Streptomyces coelicolor SCO4076 (Putative LSR2-like protein) [MYEIDLNEANAR2]

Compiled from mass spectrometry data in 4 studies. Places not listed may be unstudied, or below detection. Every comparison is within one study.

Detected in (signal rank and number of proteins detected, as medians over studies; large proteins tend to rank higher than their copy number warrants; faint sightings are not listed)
- cultured cells — #1000 of 1800 (2 studies, 1000 to 1100)

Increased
- wblC deletion vs wild type, both treated with tetracycline, in 70S ribosome fractions from Streptomyces coelicolor A3(2) wblC deletion mutant cells vs 70S ribosome fractions from wild-type Streptomyces coelicolor A3(2) cells: 1.9× (n=4)
- atrA overexpression vs empty vector, both in scbA deletion strain, 27 h, in Streptomyces coelicolor A3(2) scbA deletion strains grown on solid 79NG medium: 3.1× (n=3)